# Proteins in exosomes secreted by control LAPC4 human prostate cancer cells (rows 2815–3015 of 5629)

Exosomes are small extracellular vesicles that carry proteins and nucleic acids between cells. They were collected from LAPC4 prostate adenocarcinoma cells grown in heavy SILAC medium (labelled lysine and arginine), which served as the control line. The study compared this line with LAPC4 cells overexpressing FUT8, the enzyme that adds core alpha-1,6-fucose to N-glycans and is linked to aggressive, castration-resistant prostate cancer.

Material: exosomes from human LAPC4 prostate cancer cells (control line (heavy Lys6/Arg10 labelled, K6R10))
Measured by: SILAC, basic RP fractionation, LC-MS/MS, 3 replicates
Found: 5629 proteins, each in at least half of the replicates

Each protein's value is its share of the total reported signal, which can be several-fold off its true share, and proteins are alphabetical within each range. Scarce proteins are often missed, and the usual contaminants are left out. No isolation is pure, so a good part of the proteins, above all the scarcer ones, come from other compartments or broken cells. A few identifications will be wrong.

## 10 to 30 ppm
Mth938 domain-containing protein (AAMDC) [usual location: cytoplasm]
ATP-binding cassette sub-family B member 6 (ABCB6) [usual location: cell membrane and mitochondrion]
Lysophosphatidylserine lipase ABHD12 (ABHD12) [usual location: endoplasmic reticulum]
Short-chain specific acyl-CoA dehydrogenase, mitochondrial (ACADS) [usual location: mitochondrion]
Golgi resident protein GCP60 (ACBD3) [usual location: Golgi and mitochondrion]
Acyl-coenzyme A thioesterase 1 (ACOT1/ACOT2) [usual location: cytoplasm and cytosol]
Long-chain-fatty-acid--CoA ligase 1 (ACSL1) [usual location: mitochondrion and peroxisome]
Acyl-CoA synthetase short-chain family member 3, mitochondrial (ACSS3) [usual location: mitochondrion]
Beta-actin-like protein 2 (ACTBL2) [usual location: cytoplasm and cytoskeleton]
Adenylate cyclase type 6 (ADCY6) [usual location: cell membrane and cell projection]
Adipose-secreted signaling protein (ADISSP) [usual location: secreted]
Alpha-1,2-mannosyltransferase ALG9 (ALG9) [usual location: endoplasmic reticulum]
Arfaptin-1 (ARFIP1) [usual location: Golgi]
Rho GTPase-activating protein 27 (ARHGAP27) [usual location: cytoplasm and membrane]
Rho guanine nucleotide exchange factor 18 (ARHGEF18) [usual location: cytoplasm and cytoskeleton]
ADP-ribosylation factor-like protein 4C (ARL4C) [usual location: cell projection and filopodium]
Arf-GAP with SH3 domain, ANK repeat and PH domain-containing protein 2 (ASAP2) [usual location: cytoplasm and Golgi]
Ataxin-2 (ATXN2) [usual location: cytoplasm]
Beta-1,4-glucuronyltransferase 1 (B4GAT1) [usual location: Golgi]
Bromodomain adjacent to zinc finger domain protein 1A (BAZ1A) [usual location: nucleus]
Bcl-2-like protein 12 (BCL2L12)
Golgi-resident adenosine 3',5'-bisphosphate 3'-phosphatase (BPNT2) [usual location: Golgi]
TATA-binding protein-associated factor 172 (BTAF1) [usual location: nucleus]
Tyrosine-protein kinase BTK (BTK) [usual location: cytoplasm and cell membrane]
Complement C1q tumor necrosis factor-related protein 1 (C1QTNF1) [usual location: secreted]
Cysteine--tRNA ligase, cytoplasmic (CARS1) [usual location: cytoplasm]
Cell division cycle and apoptosis regulator protein 1 (CCAR1) [usual location: cytoplasm and perinuclear region]
Coiled-coil domain-containing protein 134 (CCDC134) [usual location: endoplasmic reticulum and secreted]
Coiled-coil domain-containing protein 6 (CCDC6) [usual location: cytoplasm and cytoskeleton]
CD82 antigen (CD82) [usual location: cell membrane and cytoplasmic vesicle]
Cadherin-13 (CDH13) [usual location: cell membrane and cytoplasm]
MICOS complex subunit MIC25 (CHCHD6) [usual location: mitochondrion]
Cartilage intermediate layer protein 2 (CILP2) [usual location: secreted and extracellular space]
CCR4-NOT transcription complex subunit 9 (CNOT9) [usual location: nucleus and cytoplasm]
Cytochrome c oxidase copper chaperone (COX17) [usual location: mitochondrion and cytoplasm]
Cysteine-rich secretory protein LCCL domain-containing 1 (CRISPLD1) [usual location: secreted]
Crooked neck-like protein 1 (CRNKL1) [usual location: nucleus]
Chondroitin sulfate proteoglycan 5 (CSPG5) [usual location: cell membrane and synaptic cell membrane]
Dephospho-CoA kinase domain-containing protein (DCAKD)
Deoxycytidine kinase (DCK) [usual location: nucleus]
DCN1-like protein 3 (DCUN1D3) [usual location: cell membrane and cytoplasm]
Discoidin domain-containing receptor 2 (DDR2) [usual location: cell membrane]
ATP-dependent RNA helicase DDX24 (DDX24) [usual location: cytoplasm and nucleus]
Pre-mRNA-splicing factor ATP-dependent RNA helicase DHX16 (DHX16) [usual location: nucleus and nucleoplasm]
Diablo IAP-binding mitochondrial protein (DIABLO) [usual location: mitochondrion and cytoplasm]
Dedicator of cytokinesis protein 1 (DOCK1) [usual location: cytoplasm and membrane]
Deoxyuridine 5'-triphosphate nucleotidohydrolase, mitochondrial (DUT) [usual location: nucleus and mitochondrion]
Cytoplasmic dynein 1 intermediate chain 2 (DYNC1I2) [usual location: cytoplasm and cytoskeleton]
Enhancer of mRNA-decapping protein 3 (EDC3) [usual location: cytoplasm and p-body]
Pro-epidermal growth factor (EGF) [usual location: membrane]
ER membrane protein complex subunit 3 (EMC3) [usual location: endoplasmic reticulum]
ER membrane protein complex subunit 6 (EMC6) [usual location: endoplasmic reticulum]
Emerin (EMD) [usual location: nucleus]
Ephrin type-B receptor 1 (EPHB1) [usual location: cell membrane and early endosome membrane]
Fumarylacetoacetase (FAH)
Glycosaminoglycan xylosylkinase (FAM20B) [usual location: Golgi]
Protein FAM98A (FAM98A)
FAST kinase domain-containing protein 2, mitochondrial (FASTKD2) [usual location: mitochondrion]
Fermitin family homolog 3 (FERMT3) [usual location: cell projection and podosome]
Fructosamine-3-kinase (FN3K)
FERM domain-containing protein 8 (FRMD8) [usual location: cytoplasm and cytosol]
Ras GTPase-activating protein-binding protein 2 (G3BP2) [usual location: cytoplasm and stress granule]
Galactose mutarotase (GALM) [usual location: cytoplasm]
Glutamyl-tRNA(Gln) amidotransferase subunit B, mitochondrial (GATB) [usual location: mitochondrion]
Glutaredoxin-1 (GLRX) [usual location: cytoplasm]
Glia maturation factor beta (GMFB)
Mannose-1-phosphate guanylyltransferase catalytic subunit beta (GMPPB) [usual location: cytoplasm]
Golgi phosphoprotein 3 (GOLPH3) [usual location: Golgi and mitochondrion]
Glypican-6 (GPC6) [usual location: cell membrane and secreted]
Gephyrin (GPHN) [usual location: postsynaptic cell membrane and cell membrane]
Golgi pH regulator B (GPR89B/GPR89A) [usual location: Golgi]
Glycogen synthase kinase-3 beta (GSK3B) [usual location: cytoplasm and nucleus]
General transcription factor 3C polypeptide 2 (GTF3C2) [usual location: nucleus]
GDH/6PGL endoplasmic bifunctional protein (H6PD) [usual location: endoplasmic reticulum]
Heterogeneous nuclear ribonucleoprotein A/B (HNRNPAB) [usual location: nucleus and cytoplasm]
Heterogeneous nuclear ribonucleoprotein H2 (HNRNPH2) [usual location: nucleus and nucleoplasm]
HCLS1-binding protein 3 (HS1BP3)
Estradiol 17-beta-dehydrogenase 11 (HSD17B11) [usual location: endoplasmic reticulum and lipid droplet]
T-cell immunomodulatory protein (ITFG1) [usual location: secreted and membrane]
Kelch-like ECH-associated protein 1 (KEAP1) [usual location: cytoplasm and nucleus]
Kinesin-like protein KIF14 (KIF14) [usual location: nucleus and cytoplasm]
Kinesin-like protein KIF20A (KIF20A) [usual location: Golgi and cytoplasm]
Endoribonuclease LACTB2 (LACTB2) [usual location: mitochondrion]
Laminin subunit alpha-1 (LAMA1) [usual location: secreted and extracellular space]
Ragulator complex protein LAMTOR3 (LAMTOR3) [usual location: late endosome membrane]
Lipase maturation factor 2 (LMF2) [usual location: endoplasmic reticulum]
Lamin-B2 (LMNB2) [usual location: nucleus]
Lysyl oxidase homolog 2 (LOXL2) [usual location: secreted and extracellular space]
U6 snRNA-associated Sm-like protein LSm2 (LSM2) [usual location: nucleus]
U6 snRNA-associated Sm-like protein LSm4 (LSM4) [usual location: nucleus]
m-AAA protease-interacting protein 1, mitochondrial (MAIP1) [usual location: mitochondrion]
Mucosa-associated lymphoid tissue lymphoma translocation protein 1 (MALT1) [usual location: cytoplasm and perinuclear region]
Microtubule-associated protein RP/EB family member 2 (MAPRE2) [usual location: cytoplasm and cytoskeleton]
MARVEL domain-containing protein 1 (MARVELD1) [usual location: cell membrane and cytoplasm]
Mediator of RNA polymerase II transcription subunit 23 (MED23) [usual location: nucleus]
Mitofusin-2 (MFN2) [usual location: mitochondrion]
Target of rapamycin complex subunit LST8 (MLST8) [usual location: lysosome and cytoplasm]
Large ribosomal subunit protein uL16m (MRPL16) [usual location: mitochondrion]
Large ribosomal subunit protein uL18m (MRPL18) [usual location: mitochondrion]
Large ribosomal subunit protein bL21m (MRPL21) [usual location: mitochondrion]
Large ribosomal subunit protein bL27m (MRPL27) [usual location: mitochondrion]
Large ribosomal subunit protein bL28m (MRPL28) [usual location: mitochondrion]
Large ribosomal subunit protein bL32m (MRPL32) [usual location: mitochondrion]
Small ribosomal subunit protein uS10m (MRPS10) [usual location: mitochondrion]
Small ribosomal subunit protein uS14m (MRPS14) [usual location: mitochondrion]
Small ribosomal subunit protein bS16m (MRPS16) [usual location: mitochondrion]
Small ribosomal subunit protein bS21m (MRPS21) [usual location: mitochondrion]
Small ribosomal subunit protein bS1m (MRPS28) [usual location: mitochondrion]
Metastasis-associated protein MTA1 (MTA1) [usual location: nucleus and cytoplasm]
Mitochondrial fission process protein 1 (MTFP1) [usual location: mitochondrion]
Phosphatidylinositol-3,5-bisphosphate 3-phosphatase MTMR2 (MTMR2) [usual location: cytoplasm and early endosome membrane]
Neutral cholesterol ester hydrolase 1 (NCEH1) [usual location: cell membrane and microsome]
Nucleoporin NDC1 (NDC1) [usual location: nucleus and nuclear pore complex]
Protein NDRG2 (NDRG2) [usual location: cytoplasm and perinuclear region]
NADH dehydrogenase [ubiquinone] 1 alpha subcomplex assembly factor 4 (NDUFAF4) [usual location: mitochondrion and membrane]
60S ribosome subunit biogenesis protein NIP7 homolog (NIP7) [usual location: nucleus and nucleolus]
Deaminated glutathione amidase (NIT1) [usual location: mitochondrion and cytoplasm]
NF-kappa-B-repressing factor (NKRF) [usual location: nucleus and nucleolus]
60S ribosomal export protein NMD3 (NMD3) [usual location: cytoplasm and nucleus]
NPC intracellular cholesterol transporter 1 (NPC1) [usual location: late endosome membrane and lysosome]
5'-nucleotidase domain-containing protein 2 (NT5DC2) [usual location: cytoplasm]
Numb-like protein (NUMBL) [usual location: cytoplasm]
Nucleoporin NUP188 (NUP188) [usual location: nucleus and nuclear pore complex]
Nuclear pore glycoprotein p62 (NUP62) [usual location: nucleus and nuclear pore complex]
2'-5'-oligoadenylate synthase 3 (OAS3) [usual location: cytoplasm and nucleus]
OCIA domain-containing protein 1 (OCIAD1) [usual location: endosome]
Opioid growth factor receptor (OGFR) [usual location: cytoplasm and nucleus]
Oxysterol-binding protein-related protein 9 (OSBPL9) [usual location: late endosome membrane and Golgi]
Prolyl 4-hydroxylase subunit alpha-2 (P4HA2) [usual location: endoplasmic reticulum]
Bifunctional 3'-phosphoadenosine 5'-phosphosulfate synthase 1 (PAPSS1)
Lymphokine-activated killer T-cell-originated protein kinase (PBK)
28 kDa heat- and acid-stable phosphoprotein (PDAP1)
GPI-anchor transamidase component PIGT (PIGT) [usual location: endoplasmic reticulum]
Pleckstrin homology domain-containing family O member 2 (PLEKHO2)
Pinin (PNN) [usual location: nucleus and cell junction]
Protein O-glucosyltransferase 2 (POGLUT2) [usual location: endoplasmic reticulum]
DNA-directed RNA polymerase I subunit RPA2 (POLR1B) [usual location: nucleus and nucleolus]
Protein O-linked-mannose beta-1,4-N-acetylglucosaminyltransferase 2 (POMGNT2) [usual location: endoplasmic reticulum]
Peptidyl-prolyl cis-trans isomerase G (PPIG) [usual location: nucleus]
Prolyl endopeptidase-like (PREPL) [usual location: cytoplasm and cytosol]
Protein kinase C delta type (PRKCD) [usual location: cytoplasm and perinuclear region]
Serine/threonine-protein kinase PRP4 homolog (PRP4K) [usual location: nucleus and chromosome]
PH and SEC7 domain-containing protein 3 (PSD3) [usual location: cell membrane and cell projection]
Presenilin-1 (PSEN1) [usual location: endoplasmic reticulum and Golgi]
Proteasome activator complex subunit 3 (PSME3) [usual location: nucleus and cytoplasm]
Proteasome assembly chaperone 1 (PSMG1) [usual location: cytoplasm and endoplasmic reticulum]
Prostaglandin-H2 D-isomerase (PTGDS) [usual location: rough endoplasmic reticulum and nucleus]
Pituitary tumor-transforming gene 1 protein-interacting protein (PTTG1IP) [usual location: membrane and cytoplasm]
Transcriptional regulator protein Pur-beta (PURB) [usual location: nucleus]
Rab3 GTPase-activating protein catalytic subunit (RAB3GAP1) [usual location: cytoplasm and endoplasmic reticulum]
Rab3 GTPase-activating protein non-catalytic subunit (RAB3GAP2) [usual location: cytoplasm and endoplasmic reticulum]
Ras-related protein Rab-6B (RAB6B) [usual location: Golgi and endoplasmic reticulum]
RAF proto-oncogene serine/threonine-protein kinase (RAF1) [usual location: cytoplasm and cell membrane]
RalA-binding protein 1 (RALBP1) [usual location: cell membrane and cytoplasm]
Probable arginine--tRNA ligase, mitochondrial (RARS2) [usual location: mitochondrion]
E3 ubiquitin-protein ligase RBX1 (RBX1) [usual location: cytoplasm and nucleus]
Mitochondrial Rho GTPase 1 (RHOT1) [usual location: mitochondrion]
Ras-related GTP-binding protein C (RRAGC) [usual location: cytoplasm and nucleus]
Remodeling and spacing factor 1 (RSF1) [usual location: nucleus]
Spliceosome associated factor 3, U4/U6 recycling protein (SART3) [usual location: nucleus and nucleoplasm]
Secretory carrier-associated membrane protein 4 (SCAMP4) [usual location: membrane]
Saccharopine dehydrogenase-like oxidoreductase (SCCPDH)
Protein transport protein Sec24A (SEC24A) [usual location: cytoplasmic vesicle and copii-coated vesicle membrane]
Semaphorin-4C (SEMA4C) [usual location: postsynaptic density membrane and cytoplasmic vesicle]
Splicing factor 3B subunit 5 (SF3B5) [usual location: nucleus]
Leucine-rich repeat protein SHOC-2 (SHOC2) [usual location: cytoplasm and nucleus]
Protein Shroom3 (SHROOM3) [usual location: cell junction and adherens junction]
Zinc transporter ZIP11 (SLC39A11) [usual location: cell membrane and nucleus]
SWI/SNF complex subunit SMARCC2 (SMARCC2) [usual location: nucleus]
Serine/arginine repetitive matrix protein 1 (SRRM1) [usual location: nucleus]
Microtubule nucleation factor SSNA1 (SSNA1) [usual location: nucleus and cytoplasm]
Double-stranded RNA-binding protein Staufen homolog 1 (STAU1) [usual location: cytoplasm and rough endoplasmic reticulum]
Syntaxin-8 (STX8) [usual location: membrane]
Synaptophysin-like protein 1 (SYPL1) [usual location: cytoplasmic vesicle membrane and melanosome]
Mitochondrial import inner membrane translocase subunit Tim29 (TIMM29) [usual location: mitochondrion]
Calcium load-activated calcium channel (TMCO1) [usual location: endoplasmic reticulum and Golgi]
Transmembrane emp24 domain-containing protein 1 (TMED1) [usual location: cell membrane and endoplasmic reticulum]
Transmembrane protein 126A (TMEM126A) [usual location: mitochondrion]
Transmembrane protein 205 (TMEM205) [usual location: membrane]
Protein O-mannosyl-transferase TMTC3 (TMTC3) [usual location: membrane and endoplasmic reticulum]
Thioredoxin-related transmembrane protein 2 (TMX2) [usual location: endoplasmic reticulum and mitochondrion]
Tumor necrosis factor receptor superfamily member 10B (TNFRSF10B) [usual location: membrane]
tRNA (guanine(27)-N(2))-dimethyltransferase (TRMT1L) [usual location: nucleus and nucleolus]
Tetraspanin-13 (TSPAN13) [usual location: membrane]
Tetraspanin-7 (TSPAN7) [usual location: membrane]
Ubiquitin conjugation factor E4 A (UBE4A) [usual location: cytoplasm]
Ubiquitin carboxyl-terminal hydrolase 10 (USP10) [usual location: cytoplasm and nucleus]
Ubiquitin carboxyl-terminal hydrolase 46 (USP46) [usual location: cytoplasm]
U3 small nucleolar RNA-associated protein 18 homolog (UTP18) [usual location: nucleus and nucleolus]
Vesicle transport through interaction with t-SNAREs homolog 1A (VTI1A) [usual location: cytoplasmic vesicle and Golgi]
WW domain-binding protein 2 (WBP2) [usual location: cytoplasm and nucleus]
Ribosome biogenesis protein WDR12 (WDR12) [usual location: nucleus and nucleolus]
WD repeat-containing protein 5 (WDR5) [usual location: nucleus]
WD repeat-containing protein 82 (WDR82) [usual location: nucleus and chromosome]
DNA repair protein complementing XP-C cells (XPC) [usual location: nucleus and chromosome]
Xylulose kinase (XYLB)
Protein YIPF6 (YIPF6) [usual location: Golgi]
3'-5' RNA helicase YTHDC2 (YTHDC2) [usual location: cytoplasm and perinuclear region]
Zinc finger CCCH domain-containing protein 15 (ZC3H15) [usual location: cytoplasm and nucleus]
Zinc finger CCHC domain-containing protein 3 (ZCCHC3) [usual location: cytoplasm]
Zinc finger protein 512 (ZNF512) [usual location: nucleus]